Title: Thaumatin-like protein (Os12g0628600) in Oryza sativa

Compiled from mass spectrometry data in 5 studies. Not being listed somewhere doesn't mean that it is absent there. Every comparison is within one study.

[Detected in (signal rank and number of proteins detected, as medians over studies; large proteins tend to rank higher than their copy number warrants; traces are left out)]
• seedling | #100 of 4200 (1 study)
• leaf | #260 of 6200 (3 studies, 43 to 1300)
• leaf (Oryza sativa with Schizotetranychus oryzae) | #96 of 510 (1 study)
• leaf (Oryza sativa with Magnaporthe oryzae) | #980 of 2300 (1 study)

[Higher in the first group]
• Schizotetranychus oryzae infestation vs control — leaves of greenhouse-grown Oryza sativa cv. Nipponbare plants — 17x (n=3)